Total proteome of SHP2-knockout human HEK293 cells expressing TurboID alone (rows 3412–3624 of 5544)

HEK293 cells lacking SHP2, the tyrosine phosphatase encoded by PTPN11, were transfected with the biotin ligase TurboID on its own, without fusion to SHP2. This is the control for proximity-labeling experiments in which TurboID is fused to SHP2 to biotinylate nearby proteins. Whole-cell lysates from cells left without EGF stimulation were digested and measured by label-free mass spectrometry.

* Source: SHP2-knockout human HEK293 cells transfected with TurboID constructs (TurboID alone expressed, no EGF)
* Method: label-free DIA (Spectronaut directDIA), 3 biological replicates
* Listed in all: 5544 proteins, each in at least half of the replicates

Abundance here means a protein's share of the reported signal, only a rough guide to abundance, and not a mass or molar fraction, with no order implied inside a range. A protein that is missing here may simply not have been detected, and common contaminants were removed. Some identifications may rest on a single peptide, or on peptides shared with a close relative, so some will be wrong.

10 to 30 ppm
* AGPAT2 (1-acyl-sn-glycerol-3-phosphate acyltransferase beta)
* AKAP9 (A-kinase anchor protein 9)
* ATE1 (Arginyl-tRNA--protein transferase 1)
* BAK1 (Bcl-2 homologous antagonist/killer)
* CCDC22 (Coiled-coil domain-containing protein 22)
* CCDC8 (Coiled-coil domain-containing protein 8)
* CDK2AP1 (Cyclin-dependent kinase 2-associated protein 1)
* CIZ1 (Cip1-interacting zinc finger protein)
* CMTM4 (CKLF-like MARVEL transmembrane domain-containing protein 4)
* DBR1 (Lariat debranching enzyme)
* DDX19B (ATP-dependent RNA helicase DDX19B)
* DNAAF5 (Dynein axonemal assembly factor 5)
* DRG2 (Developmentally-regulated GTP-binding protein 2)
* EARS2 (Nondiscriminating glutamyl-tRNA synthetase EARS2, mitochondrial)
* ENOPH1 (Enolase-phosphatase E1)
* GCA (Grancalcin)
* GCFC2 (Intron Large complex component GCFC2)
* GET4 (Golgi to ER traffic protein 4 homolog)
* GNB4 (Guanine nucleotide-binding protein subunit beta-4)
* HGF (Hepatocyte growth factor)
* HSPA13 (Heat shock 70 kDa protein 13)
* IMPDH1 (Inosine-5'-monophosphate dehydrogenase 1)
* INF2 (Inverted formin-2)
* JUN (Transcription factor Jun)
* L1RE1 (LINE-1 retrotransposable element ORF1 protein)
* MRGBP (MRG/MORF4L-binding protein)
* MTARC1 (Mitochondrial amidoxime-reducing component 1)
* MYL12B/MYL12A (Myosin regulatory light chain 12B)
* NF1 (Neurofibromin)
* NSUN5 (28S rRNA (cytosine-C(5))-methyltransferase)
* OSBPL3 (Oxysterol-binding protein-related protein 3)
* PCYOX1L (Prenylcysteine oxidase 1-like)
* PELI1 (E3 ubiquitin-protein ligase pellino homolog 1)
* POGZ (Pogo transposable element with ZNF domain)
* PRC1 (Protein regulator of cytokinesis 1)
* QTRT2 (Queuine tRNA-ribosyltransferase accessory subunit 2)
* RBFA (Putative ribosome-binding factor A, mitochondrial)
* RNF121 (E3 ubiquitin ligase RNF121)
* RPP25L (Ribonuclease P protein subunit p25-like protein)
* SEPTIN3 (Neuronal-specific septin-3)
* SLC1A4 (Neutral amino acid transporter A)
* STAMBP (STAM-binding protein)
* STX8 (Syntaxin-8)
* SUGP1 (SURP and G-patch domain-containing protein 1)
* TMEM126A (Transmembrane protein 126A)
* UBA5 (Ubiquitin-like modifier-activating enzyme 5)
* ZNF644 (Zinc finger protein 644)

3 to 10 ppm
* ACADS (Short-chain specific acyl-CoA dehydrogenase, mitochondrial)
* AGFG1 (Arf-GAP domain and FG repeat-containing protein 1)
* AKAP13 (A-kinase anchor protein 13)
* AKR1C1 (Aldo-keto reductase family 1 member C1)
* AKT2 (RAC-beta serine/threonine-protein kinase)
* ANAPC5 (Anaphase-promoting complex subunit 5)
* ARFGAP2 (ADP-ribosylation factor GTPase-activating protein 2)
* ARFGEF1 (Brefeldin A-inhibited guanine nucleotide-exchange protein 1)
* ARHGAP21 (Rho GTPase-activating protein 21)
* ARL6IP6 (ADP-ribosylation factor-like protein 6-interacting protein 6)
* ATG13 (Autophagy-related protein 13)
* ATP2B3 (Plasma membrane calcium-transporting ATPase 3)
* ATP6V0A2 (V-type proton ATPase 116 kDa subunit a 2)
* ATP7A (Copper-transporting ATPase 1)
* B3GALT6 (Beta-1,3-galactosyltransferase 6)
* BRAP (BRCA1-associated protein)
* BTAF1 (TATA-binding protein-associated factor 172)
* C5orf22 (UPF0489 protein C5orf22)
* CAP2 (Adenylyl cyclase-associated protein 2)
* CBX4 (E3 SUMO-protein ligase CBX4)
* CCDC59 (Thyroid transcription factor 1-associated protein 26)
* CCNB1 (G2/mitotic-specific cyclin-B1)
* CDC42BPB (Serine/threonine-protein kinase MRCK beta)
* COPS7B (COP9 signalosome complex subunit 7b)
* COX11 (Cytochrome c oxidase assembly protein COX11, mitochondrial)
* CUTC (Copper homeostasis protein cutC homolog)
* CWC22 (Pre-mRNA-splicing factor CWC22 homolog)
* CXADR (Coxsackievirus and adenovirus receptor)
* DCAF1 (DDB1- and CUL4-associated factor 1)
* DDX28 (Probable ATP-dependent RNA helicase DDX28)
* DDX31 (ATP-dependent DNA helicase DDX31)
* DHTKD1 (2-oxoadipate dehydrogenase complex component E1)
* DMAP1 (DNA methyltransferase 1-associated protein 1)
* DNAJB12 (DnaJ homolog subfamily B member 12)
* DST (Dystonin)
* DYNC2H1 (Cytoplasmic dynein 2 heavy chain 1)
* EEFSEC (Selenocysteine-specific elongation factor)
* EIF1AD (Probable RNA-binding protein EIF1AD)
* EPN1 (Epsin-1)
* ETHE1 (Persulfide dioxygenase ETHE1, mitochondrial)
* EXD2 (Exonuclease 3'-5' domain-containing protein 2)
* FAHD2B (Oxaloacetate tautomerase FAHD2B, mitochondrial)
* FAM234A (Protein FAM234A)
* FTO (Alpha-ketoglutarate-dependent dioxygenase FTO)
* GAN (Gigaxonin)
* GCHFR (GTP cyclohydrolase 1 feedback regulatory protein)
* GGA1 (ADP-ribosylation factor-binding protein GGA1)
* GPAA1 (GPI-anchor transamidase component GPAA1)
* GPN1 (GPN-loop GTPase 1)
* GPRC5C (G-protein coupled receptor family C group 5 member C)
* H2AX (Histone H2AX)
* HEBP2 (Heme-binding protein 2)
* HOOK3 (Protein Hook homolog 3)
* HSPA12A (Heat shock 70 kDa protein 12A)
* IFT81 (Intraflagellar transport protein 81 homolog)
* INTS12 (Integrator complex subunit 12)
* INTS13 (Integrator complex subunit 13)
* INTS3 (Integrator complex subunit 3)
* INTS5 (Integrator complex subunit 5)
* INTS7 (Integrator complex subunit 7)
* IPO11 (Importin-11)
* KCMF1 (E3 ubiquitin-protein ligase KCMF1)
* KIF22 (Kinesin-like protein KIF22)
* KIZ (Centrosomal protein kizuna)
* LCMT1 (Leucine carboxyl methyltransferase 1)
* LRRFIP2 (Leucine-rich repeat flightless-interacting protein 2)
* LSM3 (U6 snRNA-associated Sm-like protein LSm3)
* MAP7 (Ensconsin)
* MAPKAPK2 (MAP kinase-activated protein kinase 2)
* MAU2 (MAU2 chromatid cohesion factor homolog)
* MED20 (Mediator of RNA polymerase II transcription subunit 20)
* MED23 (Mediator of RNA polymerase II transcription subunit 23)
* MED31 (Mediator of RNA polymerase II transcription subunit 31)
* MOB3A (MOB kinase activator 3A)
* MON2 (Protein MON2 homolog)
* MORF4L1 (Mortality factor 4-like protein 1)
* MT-CYB (Cytochrome b)
* NBAS (NBAS subunit of NRZ tethering complex)
* NDUFAF1 (Complex I intermediate-associated protein 30, mitochondrial)
* NFIB (Nuclear factor 1 B-type)
* NFRKB (Nuclear factor related to kappa-B-binding protein)
* NIP7 (60S ribosome subunit biogenesis protein NIP7 homolog)
* NOL8 (Nucleolar protein 8)
* NOP9 (Nucleolar protein 9)
* NOTCH1 (Neurogenic locus notch homolog protein 1)
* NOTCH2 (Neurogenic locus notch homolog protein 2)
* NRP1 (Neuropilin-1)
* NSRP1 (Nuclear speckle splicing regulatory protein 1)
* NT5C3B (7-methylguanosine phosphate-specific 5'-nucleotidase)
* NUDT9 (ADP-ribose pyrophosphatase, mitochondrial)
* OARD1 (ADP-ribose glycohydrolase OARD1)
* OTUD6B (Deubiquitinase OTUD6B)
* PATZ1 (POZ-, AT hook-, and zinc finger-containing protein 1)
* PDLIM3 (PDZ and LIM domain protein 3)
* PEX11B (Peroxisomal membrane protein 11B)
* PHAX (Phosphorylated adapter RNA export protein)
* PLK1 (Serine/threonine-protein kinase PLK1)
* PNPLA4 (Patatin-like phospholipase domain-containing protein 4)
* POLR1D (DNA-directed RNA polymerases I and III subunit RPAC2)
* POLR3C (DNA-directed RNA polymerase III subunit RPC3)
* POP4 (Ribonuclease P protein subunit p29)
* POTEI (POTE ankyrin domain family member I)
* PPP4C (Serine/threonine-protein phosphatase 4 catalytic subunit)
* PSEN2 (Presenilin-2)
* PSMG3 (Proteasome assembly chaperone 3)
* PTGR2 (Prostaglandin reductase 2)
* PTPN9 (Tyrosine-protein phosphatase non-receptor type 9)
* QSOX2 (Sulfhydryl oxidase 2)
* RANBP9 (Ran-binding protein 9)
* RASSF8 (Ras association domain-containing protein 8)
* RBM5 (RNA-binding protein 5)
* RGS10 (Regulator of G-protein signaling 10)
* RILPL1 (RILP-like protein 1)
* RMND1 (Required for meiotic nuclear division protein 1 homolog)
* RPF2 (Ribosome production factor 2 homolog)
* RPP38 (Ribonuclease P protein subunit p38)
* RRS1 (Ribosome biogenesis regulatory protein homolog)
* SEC24B (Protein transport protein Sec24B)
* SELENOF (Selenoprotein F)
* SERPINB9 (Serpin B9)
* SETD1A (Histone-lysine N-methyltransferase SETD1A)
* SFN (14-3-3 protein sigma)
* SFXN2 (Sideroflexin-2)
* SLAIN2 (SLAIN motif-containing protein 2)
* SLC12A2 (Solute carrier family 12 member 2)
* SLC30A5 (Proton-coupled zinc antiporter SLC30A5)
* SLC9A6 (Sodium/hydrogen exchanger 6)
* SLX9 (Ribosome biogenesis protein SLX9 homolog)
* SMG9 (Nonsense-mediated mRNA decay factor SMG9)
* SMPD2 (Sphingomyelin phosphodiesterase 2)
* SNCA (Alpha-synuclein)
* SRFBP1 (Serum response factor-binding protein 1)
* SRP19 (Signal recognition particle 19 kDa protein)
* STAT5B (Signal transducer and activator of transcription 5B)
* STX16 (Syntaxin-16)
* TAX1BP3 (Tax1-binding protein 3)
* TBC1D13 (TBC1 domain family member 13)
* TBK1 (Serine/threonine-protein kinase TBK1)
* TGFB1 (Transforming growth factor beta-1 proprotein)
* THUMPD1 (THUMP domain-containing protein 1)
* TMBIM6 (Bax inhibitor 1)
* TMEM259 (Membralin)
* TNRC6B (Trinucleotide repeat-containing gene 6B protein)
* TOP2B (DNA topoisomerase 2-beta)
* TP53BP1 (TP53-binding protein 1)
* TRIP4 (Activating signal cointegrator 1)
* TRMT61A (tRNA (adenine(58)-N(1))-methyltransferase catalytic subunit TRMT61A)
* TUBA1A (Tubulin alpha-1A chain)
* UBE2G1 (Ubiquitin-conjugating enzyme E2 G1)
* UBE2J1 (Ubiquitin-conjugating enzyme E2 J1)
* UBLCP1 (Ubiquitin-like domain-containing CTD phosphatase 1)
* UBQLN2 (Ubiquilin-2)
* USP19 (Ubiquitin carboxyl-terminal hydrolase 19)
* USP24 (Ubiquitin carboxyl-terminal hydrolase 24)
* VAC14 (Protein VAC14 homolog)
* VANGL1 (Vang-like protein 1)
* VPS11 (Vacuolar protein sorting-associated protein 11 homolog)
* VPS18 (Vacuolar protein sorting-associated protein 18 homolog)
* VPS36 (Vacuolar protein-sorting-associated protein 36)
* WASHC5 (WASH complex subunit 5)
* WDR43 (WD repeat-containing protein 43)
* WDR76 (WD repeat-containing protein 76)
* WNK2 (Serine/threonine-protein kinase WNK2)
* YTHDC2 (3'-5' RNA helicase YTHDC2)
* ZMYM3 (Zinc finger MYM-type protein 3)
* ZNF346 (Zinc finger protein 346)